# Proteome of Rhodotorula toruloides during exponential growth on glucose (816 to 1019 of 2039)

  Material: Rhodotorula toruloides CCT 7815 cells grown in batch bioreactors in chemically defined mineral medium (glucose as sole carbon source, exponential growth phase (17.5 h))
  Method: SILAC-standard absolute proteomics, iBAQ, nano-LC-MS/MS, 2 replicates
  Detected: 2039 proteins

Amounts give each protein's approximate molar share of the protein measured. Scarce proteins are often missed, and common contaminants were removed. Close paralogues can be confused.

| rank | gene | description | share (ppm) | seen in |
| --- | --- | --- | --- | --- |
| 816 | RHTO_05966 | Uncharacterized protein | 71 | 2/2 |
| 817 | RHTO_04575 | Asparaginyl-trna synthetase | 71 | 2/2 |
| 818 | RHTO_01907 | Translation initiation factor eIF-4A | 71 | 2/2 |
| 819 | RHTO_05000 | Histone-like transcription factor (CBF/NF-Y) | 70 | 2/2 |
| 820 | RHTO_08029 | NifU-like protein | 70 | 2/2 |
| 821 | RHTO_04293 | Protein disulfide-isomerase A6 | 70 | 2/2 |
| 822 | RHTO_04660 | Rab family GTPase | 70 | 2/2 |
| 823 | RHTO_06525 | Transcription elongation complex subunit Cdc68 | 69 | 2/2 |
| 824 | RHTO_00514 | Phosphoribosyl-ATP pyrophosphohydrolase / phosphoribosyl-AMP cyclohydrolase | 69 | 2/2 |
| 825 | RHTO_04513 | Mitochondrial carrier protein | 69 | 2/2 |
| 826 | RHTO_00280 | Imidazole glycerol phosphate synthase hisHF | 68 | 2/2 |
| 827 | RHTO_07903 | Golgi phosphoprotein 3 family protein | 68 | 2/2 |
| 828 | RHTO_03756 | Ubiquitin carboxyl-terminal hydrolase | 68 | 2/2 |
| 829 | RHTO_01633 | Zinc-binding alcohol dehydrogenase | 68 | 2/2 |
| 830 | RHTO_07985 | Haloacid dehalogenase-like hydrolase domain containing protein | 68 | 2/2 |
| 831 | RHTO_00847 | Mitochondrial large subunit ribosomal protein L45 | 68 | 2/2 |
| 832 | MRI1 | Methylthioribose-1-phosphate isomerase | 68 | 2/2 |
| 833 | RHTO_03594 | Short/branched chain acyl-CoA dehydrogenase | 67 | 2/2 |
| 834 | RHTO_01849 | Translation initiation factor eIF-5 | 67 | 2/2 |
| 835 | RHTO_01759 | 50S ribosomal subunit l30 | 67 | 2/2 |
| 836 | RHTO_07516 | FACT complex subunit POB3 | 66 | 2/2 |
| 837 | RHTO_06926 | PH domain containing protein | 66 | 2/2 |
| 838 | RHTO_06335 | Splicing factor 1 SF1 | 66 | 2/2 |
| 839 | RHTO_06125 | Succinyl-CoA:3-ketoacid-coenzyme A transferase | 66 | 2/2 |
| 840 | RHTO_03066 | Casein kinase 1 | 66 | 2/2 |
| 841 | RHTO_05126 | Uncharacterized protein | 65 | 2/2 |
| 842 | RHTO_04787 | Mitochondrial carrier protein RIM2 | 65 | 2/2 |
| 843 | RHTO_01906 | Het-c2 protein | 65 | 2/2 |
| 844 | RHTO_04795 | Protein CWC15 | 65 | 2/2 |
| 845 | RHTO_02797 | Pre-mRNA-processing factor 8 | 65 | 2/2 |
| 846 | RHTO_04473 | Protein transport protein SEC61 subunit alpha | 65 | 2/2 |
| 847 | RHTO_04543 | Aldehyde dehydrogenase | 65 | 2/2 |
| 848 | RHTO_07186 | 26S proteasome non-atpase regulatory subunit 8 | 64 | 2/2 |
| 849 | RHTO_07021 | Aminomethyltransferase | 64 | 2/2 |
| 850 | RHTO_00771 | Quinone oxidoreductase | 64 | 2/2 |
| 851 | RHTO_03739 | DNA-directed RNA polymerases I and III subunit RPAC1 | 64 | 2/2 |
| 852 | RHTO_02448 | GTP-binding protein SAR1 | 64 | 2/2 |
| 853 | RHTO_02551 | Glutaredoxin 3 | 64 | 2/2 |
| 854 | RHTO_00210 | Ubiquilin | 64 | 2/2 |
| 855 | RHTO_00595 | ATP-dependent RNA helicase DDX41 | 64 | 2/2 |
| 856 | RHTO_05022 | Intradiol ring-cleavage dioxygenase, C-terminal domain containing protein | 64 | 2/2 |
| 857 | RHTO_03457 | von Willebrand factor, type A domain containing protein | 63 | 2/2 |
| 858 | RHTO_08030 | Aconitate hydratase, mitochondrial | 63 | 2/2 |
| 859 | RHTO_06216 | Uridylate kinase | 63 | 2/2 |
| 860 | RHTO_04922 | Mitochondrial ornithine transporter | 63 | 2/2 |
| 861 | RHTO_07249 | Zinc-binding alcohol | 63 | 2/2 |
| 862 | RHTO_06069 | Peptidyl-prolyl cis-trans isomerase | 63 | 2/2 |
| 863 | RHTO_01539 | Transcriptional regulator Medusa | 63 | 2/2 |
| 864 | RHTO_06083 | Alpha-amylase, glycoside hydrolase family 13 protein | 62 | 2/2 |
| 865 | RHTO_02073 | Phosphomevalonate kinase | 62 | 2/2 |
| 866 | RHTO_05995 | Ferrochelatase | 62 | 2/2 |
| 867 | RHTO_01826 | NADPH2:quinone reductase | 62 | 2/2 |
| 868 | RHTO_03895 | Chorismate mutase | 62 | 2/2 |
| 869 | RHTO_00076 | Actin binding protein | 61 | 2/2 |
| 870 | RHTO_00425 | Aspartate aminotransferase | 61 | 2/2 |
| 871 | RHTO_05018 | D-aminoacyl-tRNA deacylase | 61 | 2/2 |
| 872 | RHTO_05993 | Glutamate-5-semialdehyde dehydrogenase | 61 | 2/2 |
| 873 | RHTO_04798 | Uncharacterized protein | 60 | 2/2 |
| 874 | RHTO_05802 | Homoserine dehydrogenase | 60 | 2/2 |
| 875 | RHTO_07700 | Mannosylglycerate hydrolase MGH1-like glycoside hydrolase domain-containing protein | 60 | 2/2 |
| 876 | RHTO_01365 | Small nuclear ribonucleoprotein E | 60 | 1/2 |
| 877 | RHTO_06769 | Sulfite reductase (NADPH) flavoprotein alpha-component | 60 | 2/2 |
| 878 | RHTO_00408 | Proline iminopeptidase | 60 | 2/2 |
| 879 | RHTO_02297 | Phosphoribosylaminoimidazole carboxylase | 59 | 2/2 |
| 880 | RHTO_01046 | Rab GDP dissociation inhibitor | 59 | 2/2 |
| 881 | RHTO_07881 | Uncharacterized protein | 59 | 2/2 |
| 882 | RHTO_04716 | NAD-dependent epimerase/dehydratase | 59 | 2/2 |
| 883 | RHTO_07059 | Splicing factor 3B subunit 2 | 59 | 2/2 |
| 884 | RHTO_00205 | Biotin synthase | 59 | 2/2 |
| 885 | RHTO_01599 | 26S proteasome regulatory subunit RPN2 | 59 | 2/2 |
| 886 | RHTO_03177 | Ribosome biogenesis protein RPF2 | 59 | 2/2 |
| 887 | RHTO_05242 | Ribosome recycling factor | 59 | 2/2 |
| 888 | RHTO_05870 | 26S proteasome regulatory subunit N10 | 59 | 2/2 |
| 889 | RHTO_04809 | Kynurenine/2-aminoadipate aminotransferase | 59 | 2/2 |
| 890 | VMA21 | Vacuolar ATPase assembly integral membrane protein VMA21 | 59 | 2/2 |
| 891 | RHTO_05876 | Maleylacetoacetate isomerase | 58 | 2/2 |
| 892 | RHTO_07686 | Fatty acid oxygenase PpoA | 58 | 2/2 |
| 893 | RHTO_02351 | Mitogen-activated protein kinase kinase | 58 | 2/2 |
| 894 | RHTO_05562 | Very-long-chain 3-oxoacyl-CoA reductase | 58 | 2/2 |
| 895 | RHTO_07718 | NAD-specific glutamate dehydrogenase | 58 | 2/2 |
| 896 | RHTO_00722 | ATP-dependent rna helicase dhh1 | 58 | 2/2 |
| 897 | RHTO_04447 | Phenylalanyl-tRNA synthetase alpha chain | 58 | 2/2 |
| 898 | RHTO_02662 | OHCU_decarbox domain-containing protein | 58 | 2/2 |
| 899 | RHTO_00820 | 26S proteasome regulatory subunit T2 | 57 | 2/2 |
| 900 | RHTO_05024 | Methylenetetrahydrofolate dehydrogenase (NAD+) | 57 | 2/2 |
| 901 | RHTO_06608 | NADH-ubiquinone oxidoreductase subunit | 57 | 2/2 |
| 902 | RHTO_01790 | 26S proteasome regulatory subunit rnp-8 | 57 | 2/2 |
| 903 | RHTO_01625 | Acyl-CoA dehydrogenase | 57 | 2/2 |
| 904 | RHTO_06045 | Splicing factor U2AF 35 kDa subunit | 57 | 2/2 |
| 905 | PRT1 | Eukaryotic translation initiation factor 3 subunit B | 56 | 2/2 |
| 906 | RHTO_00296 | Aminopeptidase | 56 | 2/2 |
| 907 | RHTO_01049 | Uncharacterized protein | 56 | 2/2 |
| 908 | RHTO_05230 | Pre-mRNA-splicing factor PRP46 | 56 | 2/2 |
| 909 | RHTO_07356 | Nuclear pore complex protein Nup62 | 56 | 2/2 |
| 910 | RHTO_03126 | Glycyl-tRNA synthetase | 56 | 2/2 |
| 911 | RHTO_04405 | Isoleucyl-trna synthetase | 56 | 2/2 |
| 912 | RHTO_01725 | Alcohol dehydrogenase | 55 | 2/2 |
| 913 | RHTO_06630 | Clathrin-coated vesicle protein | 55 | 2/2 |
| 914 | RHTO_04927 | Protein of Arf GTPase activating protein family | 55 | 2/2 |
| 915 | RHTO_03865 | Cytochrome P450, family 51 (Sterol 14-demethylase) | 55 | 2/2 |
| 916 | RHTO_00822 | Protein of pyridoxal phosphate phosphatase-related family | 55 | 2/2 |
| 917 | RHTO_07831 | GAMM1 protein | 55 | 2/2 |
| 918 | RHTO_00629 | Glucose repression regulatory protein TUP1 | 55 | 2/2 |
| 919 | RHTO_01920 | Sulfide:quinone oxidoreductase, mitochondrial | 55 | 2/2 |
| 920 | RHTO_06453 | Nuclear pore protein | 54 | 2/2 |
| 921 | RHTO_02328 | Glutamine-fructose-6-phosphate transaminase | 54 | 2/2 |
| 922 | RHTO_00196 | Nucleotide exchange factor SIL1 | 54 | 2/2 |
| 923 | RHTO_04974 | Cold-shock DNA-binding domain containing protein | 54 | 2/2 |
| 924 | RHTO_04389 | Signal recognition particle receptor subunit alpha | 54 | 2/2 |
| 925 | RHTO_03084 | CORD and CS domain containing protein | 54 | 2/2 |
| 926 | RHTO_03377 | Prolactin regulatory element-binding protein | 54 | 2/2 |
| 927 | RHTO_01951 | RNA recognition motif domain containing protein | 54 | 2/2 |
| 928 | RHTO_07513 | Osomolarity two-component system, phosphorelay intermediate protein YPD1 | 54 | 2/2 |
| 929 | RHTO_03599 | Nucleolar essential protein 1 | 53 | 2/2 |
| 930 | RHTO_05534 | 3,4-dihydroxy-2-butanone 4-phosphate synthase | 53 | 2/2 |
| 931 | RHTO_07941 | Transcription factor | 53 | 2/2 |
| 932 | RHTO_07273 | Molecular chaperone DnaJ | 53 | 2/2 |
| 933 | RHTO_00790 | rRNA adenine N(6)-methyltransferase | 53 | 2/2 |
| 934 | RHTO_00660 | Ubiquitin family protein | 53 | 2/2 |
| 935 | RHTO_03435 | Preprotein translocase subunit YidC | 53 | 2/2 |
| 936 | RHTO_00185 | Globin domain containing protein | 53 | 2/2 |
| 937 | RHTO_06917 | Glycosyltransferase family 90 protein | 52 | 2/2 |
| 938 | RHTO_05451 | COPII-coated vesicle membrane protein | 52 | 2/2 |
| 939 | RHTO_04995 | CDP-diacylglycerol-glycerol-3-phosphate 3-phosphatidyltransferase | 52 | 2/2 |
| 940 | RHTO_05684 | DnaJ family protein | 52 | 2/2 |
| 941 | RHTO_06321 | Carbamoyl-phosphate synthase small subunit | 52 | 2/2 |
| 942 | RHTO_04330 | Thiamine biosynthesis protein Nmt1 | 52 | 2/2 |
| 943 | RHTO_00819 | Non-specific serine/threonine protein kinase | 52 | 2/2 |
| 944 | RHTO_00410 | 50S ribosomal protein l15 | 52 | 2/2 |
| 945 | RHTO_04689 | Small nuclear ribonucleoprotein G | 51 | 1/2 |
| 946 | RHTO_03880 | Zinc-binding alcohol dehydrogenase | 51 | 2/2 |
| 947 | RHTO_03925 | Cytoplasm protein | 51 | 2/2 |
| 948 | RHTO_05496 | Signal sequence receptor alpha chain | 51 | 2/2 |
| 949 | RHTO_00423 | Uncharacterized protein | 51 | 2/2 |
| 950 | RHTO_04876 | Glucosamine 6-phosphate N-acetyltransferase | 51 | 2/2 |
| 951 | RHTO_05566 | Lectin, mannose-binding 2 | 51 | 2/2 |
| 952 | RHTO_05127 | G-protein complex alpha subunit | 51 | 2/2 |
| 953 | RHTO_00535 | Ribosomal protein S35, mitochondrial protein | 51 | 2/2 |
| 954 | RHTO_07103 | Developmentally regulated GTP-binding protein 2 | 51 | 2/2 |
| 955 | RHTO_07998 | Cytosine deaminase | 50 | 2/2 |
| 956 | RHTO_04065 | Glycogen [starch] synthase | 50 | 2/2 |
| 957 | RHTO_06276 | ATP synthase mitochondrial F1 complex assembly factor 1 | 50 | 2/2 |
| 958 | RHTO_00450 | Glutathione S-transferase | 50 | 2/2 |
| 959 | RHTO_00389 | Uncharacterized protein | 50 | 2/2 |
| 960 | RHTO_00301 | Translation initiation factor eIF-2B beta subunit | 50 | 2/2 |
| 961 | RHTO_07775 | Bifunctional fatty acid transporter/acyl-CoA synthetase | 49 | 2/2 |
| 962 | RHTO_04589 | Peptide-methionine (R)-S-oxide reductase | 49 | 2/2 |
| 963 | RHTO_01490 | Dihydrodiol dehydrogenase / D-xylose 2-dehydrogenase (NADP) | 49 | 2/2 |
| 964 | RHTO_07835 | Protein phosphatase 2c | 49 | 2/2 |
| 965 | RHTO_02292 | tRNA 2-phosphotransferase Tpt1 | 49 | 2/2 |
| 966 | RHTO_02479 | Coatomer protein complex, subunit zeta | 49 | 2/2 |
| 967 | RHTO_06027 | DUF1168 domain protein | 49 | 2/2 |
| 968 | RHTO_00062 | H/ACA ribonucleoprotein complex subunit | 49 | 2/2 |
| 969 | RHTO_06092 | Translation initiation factor eIF-2 beta subunit | 48 | 2/2 |
| 970 | RHTO_04247 | Serine/arginine repetitive matrix protein 2 | 48 | 2/2 |
| 971 | RHTO_04163 | V-type proton ATPase subunit C | 48 | 2/2 |
| 972 | RHTO_02144 | 37S ribosomal protein s5 | 48 | 2/2 |
| 973 | RHTO_05723 | Translation protein SH3-like domain protein | 48 | 2/2 |
| 974 | RHTO_03732 | Non-specific serine/threonine protein kinase | 48 | 2/2 |
| 975 | RHTO_06115 | Mitochondrial carrier protein, S-adenosylmethionine transporter | 48 | 1/2 |
| 976 | RHTO_02149 | V-type proton ATPase subunit G | 47 | 2/2 |
| 977 | RHTO_06720 | Methyltransferase type 11 | 47 | 2/2 |
| 978 | RHTO_05506 | S-adenosylmethionine decarboxylase | 47 | 2/2 |
| 979 | RHTO_02036 | Endonuclease relaxase, MobA/VirD2 family protein | 47 | 2/2 |
| 980 | RHTO_01660 | Farnesyl diphosphate synthase | 47 | 2/2 |
| 981 | RHTO_01105 | Uncharacterized protein | 47 | 2/2 |
| 982 | RHTO_06060 | UV excision repair protein RAD23 | 47 | 2/2 |
| 983 | RHTO_06492 | SNF7 family protein, charged multivesicular body protein 5 | 47 | 2/2 |
| 984 | RHTO_05406 | WW/Rsp5/WWP domain containing protein | 47 | 2/2 |
| 985 | RHTO_08020 | Transcription initiation factor TFIID TATA-box-binding protein | 47 | 2/2 |
| 986 | RHTO_03075 | Aryl-alcohol dehydrogenase | 47 | 2/2 |
| 987 | RHTO_04868 | Plasma membrane SNARE protein | 46 | 2/2 |
| 988 | RHTO_02388 | Importin-alpha export receptor | 46 | 2/2 |
| 989 | RHTO_03607 | U1 small nuclear ribonucleoprotein A | 46 | 2/2 |
| 990 | RHTO_00221 | Histidyl-trna synthetase | 46 | 2/2 |
| 991 | RHTO_07730 | Glucooligosaccharide oxidase | 46 | 2/2 |
| 992 | RHTO_03736 | Mitochondrial small subunit ribosomal protein S19 | 46 | 2/2 |
| 993 | RHTO_08138 | Peptide chain release factor eRF subunit 1 | 45 | 2/2 |
| 994 | RHTO_04225 | Oxoglutarate dehydrogenase (Succinyl-transferring) | 45 | 2/2 |
| 995 | RHTO_04223 | Class E vacuolar protein-sorting machinery protein hse1 | 45 | 2/2 |
| 996 | RHTO_05999 | Sidoreflexin | 45 | 2/2 |
| 997 | RHTO_08100 | Mitochondrial division protein | 45 | 2/2 |
| 998 | RHTO_03695 | Orotate phosphoribosyltransferase | 45 | 2/2 |
| 999 | RHTO_02301 | Glycoside hydrolase family 15 protein | 45 | 2/2 |
| 1000 | RHTO_07387 | Xylose and arabinose reductase | 45 | 2/2 |
| 1001 | RHTO_06812 | AMFR protein | 45 | 2/2 |
| 1002 | RHTO_00757 | tRNA binding protein | 45 | 2/2 |
| 1003 | RHTO_03906 | 116 kDa u5 small nuclear ribonucleoprotein component | 44 | 2/2 |
| 1004 | RHTO_03762 | Ubiquitin-conjugating enzyme E2 H | 44 | 2/2 |
| 1005 | RHTO_02052 | RNA splicing factor Pad-1 | 44 | 2/2 |
| 1006 | RHTO_04043 | Histone H3 | 44 | 2/2 |
| 1007 | RHTO_03600 | Mitochondrial metallochaperone Sco1 | 44 | 2/2 |
| 1008 | RHTO_05348 | Pre-rRNA-processing protein PNO1 | 44 | 2/2 |
| 1009 | RHTO_08080 | Prohibitin-1 | 43 | 2/2 |
| 1010 | RHTO_04802 | ATP-dependent rna helicase drs1 | 43 | 2/2 |
| 1011 | RHTO_03012 | RNA-binding protein Luc7-like 2 | 43 | 2/2 |
| 1012 | RHTO_06309 | NADPH--cytochrome P450 reductase | 43 | 2/2 |
| 1013 | RHTO_00505 | RNAPII degradation factor Def1 | 43 | 1/2 |
| 1014 | NOP7 | Pescadillo homolog | 43 | 2/2 |
| 1015 | RHTO_03511 | Alpha/beta hydrolase fold protein | 43 | 2/2 |
| 1016 | RHTO_00855 | Heterokaryon incompatibility Het-C family protein | 43 | 2/2 |
| 1017 | RHTO_06227 | Actin-related protein 2/3 complex subunit 4 | 43 | 2/2 |
| 1018 | RHTO_04871 | Phenylalanyl-tRNA synthetase alpha chain | 43 | 2/2 |
| 1019 | RHTO_06728 | 60S ribosome subunit biogenesis protein NIP7 | 43 | 1/2 |